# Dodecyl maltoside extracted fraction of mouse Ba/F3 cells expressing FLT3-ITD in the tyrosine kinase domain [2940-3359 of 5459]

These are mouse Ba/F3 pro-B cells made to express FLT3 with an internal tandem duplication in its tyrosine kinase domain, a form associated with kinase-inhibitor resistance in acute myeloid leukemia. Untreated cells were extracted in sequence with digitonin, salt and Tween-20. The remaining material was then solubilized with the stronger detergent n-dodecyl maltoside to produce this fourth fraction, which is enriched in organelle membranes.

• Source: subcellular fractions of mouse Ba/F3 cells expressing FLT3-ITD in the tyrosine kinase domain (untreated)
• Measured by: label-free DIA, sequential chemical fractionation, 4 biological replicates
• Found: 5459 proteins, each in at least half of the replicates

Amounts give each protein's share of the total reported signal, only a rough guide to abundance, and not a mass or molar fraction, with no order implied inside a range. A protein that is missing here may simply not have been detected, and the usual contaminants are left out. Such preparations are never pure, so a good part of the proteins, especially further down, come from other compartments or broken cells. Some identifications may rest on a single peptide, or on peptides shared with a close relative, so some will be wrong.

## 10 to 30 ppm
Gene name	Description
1700030K09Rik	
3110082I17Rik	
4933434E20Rik	
Abhd13	Protein ABHD13
Abhd4	(Lyso)-N-acylphosphatidylethanolamine lipase
Acbd4	
Acox3	Peroxisomal acyl-coenzyme A oxidase 3
Acp4	Testicular acid phosphatase
Actn1	Alpha-actinin-1
Acy1	Aminoacylase-1
Add1	Alpha-adducin
Add3	Gamma-adducin
Adgb	Androglobin
Alad	Delta-aminolevulinic acid dehydratase
Alg10b	Dol-P-Glc:Glc(2)Man(9)GlcNAc(2)-PP-Dol alpha-1,2-glucosyltransferase
Alg11	GDP-Man:Man(3)GlcNAc(2)-PP-Dol alpha-1,2-mannosyltransferase
Alg3	Dol-P-Man:Man(5)GlcNAc(2)-PP-Dol alpha-1,3-mannosyltransferase
Alg6	Dolichyl pyrophosphate Man9GlcNAc2 alpha-1,3-glucosyltransferase
Angptl2	Angiopoietin-related protein 2
Ap1s3	AP-1 complex subunit sigma-3
Ap3b1	AP-3 complex subunit beta-1
Apc2	Adenomatous polyposis coli protein 2
Apex1	DNA repair nuclease/redox regulator APEX1
Aqr	RNA helicase aquarius
Arel1	Apoptosis-resistant E3 ubiquitin protein ligase 1
Arf4	ADP-ribosylation factor 4
Arl10	ADP-ribosylation factor-like protein 10
Armh1	
Arpc5l	Actin-related protein 2/3 complex subunit 5-like protein
Asns	Asparagine synthetase [glutamine-hydrolyzing]
Atp23	Mitochondrial inner membrane protease ATP23 homolog
Atp2b4	Plasma membrane calcium-transporting ATPase 4
Atp4a	Potassium-transporting ATPase alpha chain 1
Atp5o	
Atp5pf	ATP synthase peripheral stalk subunit F6, mitochondrial
Atp7a	Copper-transporting ATPase 1
Atrn	Attractin
Atxn10	Ataxin-10
Aurkb	Aurora kinase B
Blzf1	Golgin-45
Bola2	BolA-like protein 2
Bop1	Ribosome biogenesis protein BOP1
Bpnt1	3'(2'),5'-bisphosphate nucleotidase 1
Brd4	Bromodomain-containing protein 4
Bysl	Bystin
Bzw2	
Casd1	N-acetylneuraminate (7)9-O-acetyltransferase
Casp3	Caspase-3
Ccdc12	Coiled-coil domain-containing protein 12
Ccdc93	Coiled-coil domain-containing protein 93
Cd164	Sialomucin core protein 24
Cd180	CD180 antigen
Cd274	Programmed cell death 1 ligand 1
Cd300lf	CMRF35-like molecule 1
Cd69	Early activation antigen CD69
Cdk17	Cyclin-dependent kinase 17
Cdv3	Protein CDV3
Cep55	Centrosomal protein of 55 kDa
Cfp	Properdin
Chd4	Chromodomain-helicase-DNA-binding protein 4
Cherp	Calcium homeostasis endoplasmic reticulum protein
Chmp5	Charged multivesicular body protein 5
Chordc1	Cysteine and histidine-rich domain-containing protein 1
Chpf2	
Chtf8	Chromosome transmission fidelity protein 8 homolog
Ciao2b	Cytosolic iron-sulfur assembly component 2B
Cirbp	Cold-inducible RNA-binding protein
Ckap5	Cytoskeleton-associated protein 5
Clcn7	H(+)/Cl(-) exchange transporter 7
Clic4	Chloride intracellular channel protein 4
Cln6	
Clu	Clusterin
Cmas	N-acylneuraminate cytidylyltransferase
Cnn2	Calponin-2
Cnot9	CCR4-NOT transcription complex subunit 9
Coa5	Cytochrome c oxidase assembly factor 5
Cog4	Conserved oligomeric Golgi complex subunit 4
Cog6	Conserved oligomeric Golgi complex subunit 6
Commd2	COMM domain-containing protein 2
Commd9	COMM domain-containing protein 9
Cops3	COP9 signalosome complex subunit 3
Cox10	Protoheme IX farnesyltransferase, mitochondrial
Cox19	Cytochrome c oxidase assembly protein COX19
Cox7a1	Cytochrome c oxidase subunit 7A1, mitochondrial
Cpsf3	Cleavage and polyadenylation specificity factor subunit 3
Crim1	Cysteine-rich motor neuron 1 protein
Crkl	Crk-like protein
Crlf2	Cytokine receptor-like factor 2
Csk	Tyrosine-protein kinase CSK
Ctnnbl1	Beta-catenin-like protein 1
Ctr9	RNA polymerase-associated protein CTR9 homolog
Cul2	Cullin-2
Cul3	Cullin-3
Cwc15	Spliceosome-associated protein CWC15 homolog
Cyb561a3	Lysosomal membrane ascorbate-dependent ferrireductase CYB561A3
Cyb561d2	Transmembrane reductase CYB561D2
Cyld	Ubiquitin carboxyl-terminal hydrolase CYLD
Cyp4f16	
Dag1	Dystroglycan 1
Dbnl	Drebrin-like protein
Dcaf8	DDB1- and CUL4-associated factor 8
Dctn1	Dynactin subunit 1
Dctn6	Dynactin subunit 6
Ddx24	ATP-dependent RNA helicase DDX24
Ddx46	Probable ATP-dependent RNA helicase DDX46
Ddx56	Probable ATP-dependent RNA helicase DDX56
Dera	Deoxyribose-phosphate aldolase
Dlgap5	Disks large-associated protein 5
Dmpk	Myotonin-protein kinase
Dnajb1	DnaJ homolog subfamily B member 1
Dnajb6	DnaJ homolog subfamily B member 6
Dnmt1	DNA (cytosine-5)-methyltransferase 1
Dpp3	Dipeptidyl peptidase 3
Dpy19l4	Probable C-mannosyltransferase DPY19L4
Dpy30	Protein dpy-30 homolog
Dync1li1	Cytoplasmic dynein 1 light intermediate chain 1
Ebna1bp2	Probable rRNA-processing protein EBP2
Ebpl	Emopamil-binding protein-like
Egfl7	Epidermal growth factor-like protein 7
Eif4g3	Eukaryotic translation initiation factor 4 gamma 3
Elmo1	Engulfment and cell motility protein 1
Entpd5	Ectonucleoside triphosphate diphosphohydrolase 5
Epn1	Epsin-1
Etf1	Eukaryotic peptide chain release factor subunit 1
Evi2a	Protein EVI2A
Fam107b	Protein FAM107B
Fam177a1	Protein FAM177A1
Fam234a	Protein FAM234A
Fam98a	Protein FAM98A
Fam98b	Protein FAM98B
Farsb	Phenylalanine--tRNA ligase beta subunit
Fastkd3	FAST kinase domain-containing protein 3, mitochondrial
Fat1	
Flnc	Filamin-C
Flvcr1	Choline/ethanolamine transporter FLVCR1
Frk	Tyrosine-protein kinase FRK
Fyb1	FYN-binding protein 1
Gabarapl2	Gamma-aminobutyric acid receptor-associated protein-like 2
Galns	N-acetylgalactosamine-6-sulfatase
Galnt4	Polypeptide N-acetylgalactosaminyltransferase 4
Gatad2a	Transcriptional repressor p66 alpha
Gcc1	GRIP and coiled-coil domain-containing protein 1
Gclm	Glutamate--cysteine ligase regulatory subunit
Ggta1	N-acetyllactosaminide alpha-1,3-galactosyltransferase
Gigyf2	GRB10-interacting GYF protein 2
Gm6096	
Gnptg	N-acetylglucosamine-1-phosphotransferase subunit gamma
Gopc	Golgi-associated PDZ and coiled-coil motif-containing protein
Gpam	Glycerol-3-phosphate acyltransferase 1, mitochondrial
Gpat4	Glycerol-3-phosphate acyltransferase 4
Gps1	COP9 signalosome complex subunit 1
Gramd1a	Protein Aster-A
Grwd1	Glutamate-rich WD repeat-containing protein 1
Gtpbp8	GTP-binding protein 8
H2-T24	
Hdac1	Histone deacetylase 1
Hdgfl2	Hepatoma-derived growth factor-related protein 2
Hectd1	E3 ubiquitin-protein ligase HECTD1
Hemgn	Hemogen
Hgs	Hepatocyte growth factor-regulated tyrosine kinase substrate
Hlcs	Biotin--protein ligase
Hsd17b8	(3R)-3-hydroxyacyl-CoA dehydrogenase
Hspa4l	Heat shock 70 kDa protein 4L
Iars	
Ifngr1	Interferon gamma receptor 1
Igtp	Immunity-related GTPase family M protein 3
Ik	Protein Red
Il27ra	Interleukin-27 receptor subunit alpha
Il2ra	Interleukin-2 receptor subunit alpha
Inafm2	
Ip6k1	Inositol hexakisphosphate kinase 1
Kdelc1	
Kdm1a	Lysine-specific histone demethylase 1A
Kif16b	Kinesin-like protein KIF16B
Kif4	Chromosome-associated kinesin KIF4
Knop1	Lysine-rich nucleolar protein 1
Kti12	Protein KTI12 homolog
Lrch4	Leucine-rich repeat and calponin homology domain-containing protein 4
Lrrc1	Leucine-rich repeat-containing protein 1
Lrrc8a	Volume-regulated anion channel subunit LRRC8A
Lsm14b	Protein LSM14 homolog B
Lypla2	Acyl-protein thioesterase 2
Macf1	
Mag	Myelin-associated glycoprotein
Map2k1	Dual specificity mitogen-activated protein kinase kinase 1
Mapk8	Mitogen-activated protein kinase 8
Mbd3	Methyl-CpG-binding domain protein 3
Mbtps1	Membrane-bound transcription factor site-1 protease
Mc5r	Melanocortin receptor 5
Mcts1	Malignant T-cell-amplified sequence 1
Mdn1	
Metap1d	Methionine aminopeptidase 1D, mitochondrial
Mfap3	Microfibril-associated glycoprotein 3
Mfsd5	Molybdate-anion transporter
Mgst1	Microsomal glutathione S-transferase 1
Milr1	Allergin-1
Mmgt2	Membrane magnesium transporter 2
Mov10	Putative helicase MOV-10
Mpzl1	Myelin protein zero-like protein 1
Mri1	Methylthioribose-1-phosphate isomerase
Mroh1	Maestro heat-like repeat-containing protein family member 1
Ms4a3	Membrane-spanning 4-domains subfamily A member 3
Msrb2	Methionine-R-sulfoxide reductase B2, mitochondrial
Mterf2	Transcription termination factor 2, mitochondrial
Mtfmt	Methionyl-tRNA formyltransferase, mitochondrial
Mtnd2	
Myadm	Myeloid-associated differentiation marker
Mycbp	c-Myc-binding protein
Naa40	N-alpha-acetyltransferase 40
Nat8f4	
Ncoa5	Nuclear receptor coactivator 5
Neu1	Sialidase-1
Nf1	Neurofibromin
Nisch	Nischarin
Nkrf	NF-kappa-B-repressing factor
Nmnat3	Nicotinamide/nicotinic acid mononucleotide adenylyltransferase 3
Nucks1	Nuclear ubiquitous casein and cyclin-dependent kinase substrate 1
Nudt13	NAD(P)H pyrophosphatase NUDT13, mitochondrial
Nudt6	Nucleoside diphosphate-linked moiety X motif 6
Nup35	Nucleoporin NUP35
Nup37	Nucleoporin Nup37
Nup88	Nuclear pore complex protein Nup88
Nup98	Nuclear pore complex protein Nup98-Nup96
Nvl	Nuclear valosin-containing protein-like
Nxf1	Nuclear RNA export factor 1
Ola1	Obg-like ATPase 1
Olfm4	Olfactomedin-4
Osbpl1a	Oxysterol-binding protein-related protein 1
Osbpl3	Oxysterol-binding protein-related protein 3
Otub1	Ubiquitin thioesterase OTUB1
Oxsr1	Serine/threonine-protein kinase OSR1
P2rx4	P2X purinoceptor 4
Padi4	Protein-arginine deiminase type-4
Paf1	RNA polymerase II-associated factor 1 homolog
Pak1ip1	p21-activated protein kinase-interacting protein 1
Pak2	Serine/threonine-protein kinase PAK 2
Pdap1	28 kDa heat- and acid-stable phosphoprotein
Pdcd4	Programmed cell death protein 4
Pdcd6	Programmed cell death protein 6
Pdcl	Phosducin-like protein
Pds5a	Sister chromatid cohesion protein PDS5 homolog A
Pecr	Peroxisomal trans-2-enoyl-CoA reductase
Pes1	Pescadillo homolog
Pex11b	Peroxisomal membrane protein 11B
Pfdn2	Prefoldin subunit 2
Pgap3	GPI-specific phospholipase A2-like PGAP3
Piezo1	Piezo-type mechanosensitive ion channel component 1
Pigh	Phosphatidylinositol N-acetylglucosaminyltransferase subunit H
Pigm	GPI alpha-1,4-mannosyltransferase I, catalytic subunit
Pigw	Glucosaminyl-phosphatidylinositol-acyltransferase PIGW
Pik3cg	Phosphatidylinositol 4,5-bisphosphate 3-kinase catalytic subunit gamma isoform
Pklr	Pyruvate kinase PKLR
Pla2g16	
Plek	Pleckstrin
Plrg1	Pleiotropic regulator 1
Pmm2	Phosphomannomutase 2
Pnn	Pinin
Pofut1	GDP-fucose protein O-fucosyltransferase 1
Polb	DNA polymerase beta
Polg	DNA polymerase subunit gamma-1
Polr2b	DNA-directed RNA polymerase II subunit RPB2
Polr2c	DNA-directed RNA polymerase II subunit RPB3
Polr2e	DNA-directed RNA polymerases I, II, and III subunit RPABC1
Ppat	Amidophosphoribosyltransferase
Ppig	Peptidyl-prolyl cis-trans isomerase G
Ppih	Peptidyl-prolyl cis-trans isomerase H
Ppp1r7	Protein phosphatase 1 regulatory subunit 7
Ppp1r8	Nuclear inhibitor of protein phosphatase 1
Prcp	Lysosomal Pro-X carboxypeptidase
Prelid3b	PRELI domain containing protein 3B
Prkacb	cAMP-dependent protein kinase catalytic subunit beta
Prmt5	Protein arginine N-methyltransferase 5
Prpf3	U4/U6 small nuclear ribonucleoprotein Prp3
Prpf38a	Pre-mRNA-splicing factor 38A
Prpf4	U4/U6 small nuclear ribonucleoprotein Prp4
Prpf6	Pre-mRNA-processing factor 6
Psip1	PC4 and SFRS1-interacting protein
Psmb5	Proteasome subunit beta type-5
Psmb9	
Ptprs	Receptor-type tyrosine-protein phosphatase S
Pum2	Pumilio homolog 2
Pxmp4	Peroxisomal membrane protein 4
Pxylp1	2-phosphoxylose phosphatase 1
Pycr1	Pyrroline-5-carboxylate reductase 1, mitochondrial
Pyurf	Protein preY, mitochondrial
Qars	
Rab2b	Ras-related protein Rab-2B
Rabep2	Rab GTPase-binding effector protein 2
Rbm10	
Rbm22	Pre-mRNA-splicing factor RBM22
Rbm28	RNA-binding protein 28
Rbm42	RNA-binding protein 42
Rbx1	E3 ubiquitin-protein ligase RBX1
Rcor1	REST corepressor 1
Rcsd1	CapZ-interacting protein
Relt	Tumor necrosis factor receptor superfamily member 19L
Retreg1	Reticulophagy regulator 1
Rfc1	Replication factor C subunit 1
Rhbdf2	Inactive rhomboid protein 2
Rnf145	RING finger protein 145
Rnh1	Ribonuclease inhibitor
Rock1	Rho-associated protein kinase 1
Rpa1	Replication protein A 70 kDa DNA-binding subunit
Rpa3	Replication protein A 14 kDa subunit
Rpf2	Ribosome production factor 2 homolog
Rpp14	Ribonuclease P protein subunit p14
Rps7	Small ribosomal subunit protein eS7
Rragc	Ras-related GTP-binding protein C
Rrm2	Ribonucleoside-diphosphate reductase subunit M2
Rrp1	Ribosomal RNA processing protein 1 homolog A
Rrp12	RRP12-like protein
Rrp15	RRP15-like protein
Rrp1b	Ribosomal RNA processing protein 1 homolog B
Rspry1	RING finger and SPRY domain-containing protein 1
Rufy1	RUN and FYVE domain-containing protein 1
Sae1	SUMO-activating enzyme subunit 1
Sar1b	Small COPII coat GTPase SAR1B
Sec22a	Vesicle-trafficking protein SEC22a
Sec31a	Protein transport protein Sec31A
Senp3	Sentrin-specific protease 3
Sep-02	
Sep-06	
Sep-07	
Setdb1	Histone-lysine N-methyltransferase SETDB1
Sf3a2	Splicing factor 3A subunit 2
Sfxn5	Sideroflexin-5
Sgta	Small glutamine-rich tetratricopeptide repeat-containing protein alpha
Sh3bgrl3	SH3 domain-binding glutamic acid-rich-like protein 3
Sigirr	Single Ig IL-1-related receptor
Sirt2	NAD-dependent protein deacetylase sirtuin-2
Slc12a4	Solute carrier family 12 member 4
Slc20a1	Sodium-dependent phosphate transporter 1
Slc2a8	Solute carrier family 2, facilitated glucose transporter member 8
Slc30a6	Zinc transporter 6
Slc36a2	Proton-coupled amino acid transporter 2
Slc38a10	Solute carrier family 38 member 10
Slc5a6	Sodium-dependent multivitamin transporter
Sltm	SAFB-like transcription modulator
Smap1	Stromal membrane-associated protein 1
Smarcc1	SWI/SNF complex subunit SMARCC1
Smc1a	Structural maintenance of chromosomes protein 1A
Smc2	Structural maintenance of chromosomes protein 2
Smndc1	Survival of motor neuron-related-splicing factor 30
Snapc4	snRNA-activating protein complex subunit 4
Snx14	Sorting nexin-14
Snx25	Sorting nexin-25
Sppl2b	Signal peptide peptidase-like 2B
Srbd1	S1 RNA-binding domain-containing protein 1
Srebf2	Sterol regulatory element-binding protein 2
Srek1	Splicing regulatory glutamine/lysine-rich protein 1
Srsf10	Serine/arginine-rich splicing factor 10
Stam	Signal transducing adapter molecule 1
Stam2	Signal transducing adapter molecule 2
Stard3	StAR-related lipid transfer protein 3
Stx17	Syntaxin-17
Stx2	Syntaxin-2
Stxbp5	Syntaxin-binding protein 5
Sumf1	Formylglycine-generating enzyme
Syne3	Nesprin-3
Tars	
Tbc1d5	TBC1 domain family member 5
Tcn2	Transcobalamin-2
Tenm1	Teneurin-1
Tfg	
Tgfbr1	TGF-beta receptor type-1
Tgoln1	Trans-Golgi network integral membrane protein 1
Them4	Acyl-coenzyme A thioesterase THEM4
Tma16	Translation machinery-associated protein 16
Tmc6	Transmembrane channel-like protein 6
Tmem126b	Complex I assembly factor TMEM126B, mitochondrial
Tmem147	BOS complex subunit TMEM147
Tmem176b	Transmembrane protein 176B
Tmem179b	Transmembrane protein 179B
Tmem69	Transmembrane protein 69
Tmod3	Tropomodulin-3
Tnfrsf14	Tumor necrosis factor receptor superfamily member 14
Tnpo1	Transportin-1
Tor4a	Torsin-4A
Tpm4	Tropomyosin alpha-4 chain
Tpp2	Tripeptidyl-peptidase 2
Traf3ip3	TRAF3-interacting JNK-activating modulator
Trappc3	Trafficking protein particle complex subunit 3
Trim56	E3 ubiquitin-protein ligase TRIM56
Trmt2b	tRNA (uracil-5-)-methyltransferase homolog B
Tspan5	Tetraspanin-5
Twnk	Twinkle mtDNA helicase
Txndc11	Thioredoxin domain-containing protein 11
Tyrobp	TYRO protein tyrosine kinase-binding protein
Uap1	UDP-N-acetylhexosamine pyrophosphorylase
Ubxn1	UBX domain-containing protein 1
Unk	RING finger protein unkempt homolog
Usp32	Ubiquitin carboxyl-terminal hydrolase 32
Usp33	Ubiquitin carboxyl-terminal hydrolase 33
Usp5	Ubiquitin carboxyl-terminal hydrolase 5
Uspl1	SUMO-specific isopeptidase USPL1
Utrn	
Vezf1	
Vipas39	Spermatogenesis-defective protein 39 homolog
Vps13b	Intermembrane lipid transfer protein VPS13B
Vps16	Vacuolar protein sorting-associated protein 16 homolog
Vps18	Vacuolar protein sorting-associated protein 18 homolog
Vrk1	Serine/threonine-protein kinase VRK1
Vwa5a	von Willebrand factor A domain-containing protein 5A
Wars	
Was	Actin nucleation-promoting factor WAS
Washc4	WASH complex subunit 4
Wdr18	WD repeat-containing protein 18
Wdr48	WD repeat-containing protein 48
Wdr82	WD repeat-containing protein 82
Wfs1	Wolframin
Wnk1	Serine/threonine-protein kinase WNK1
Xab2	Pre-mRNA-splicing factor SYF1
Xpo4	Exportin-4
Xpr1	
Ybey	Endoribonuclease YbeY
Ythdf1	YTH domain-containing family protein 1
Zc3h14	Zinc finger CCCH domain-containing protein 14
Zc3h18	Zinc finger CCCH domain-containing protein 18
Zc3h4	Zinc finger CCCH domain-containing protein 4
Zpr1	Zinc finger protein ZPR1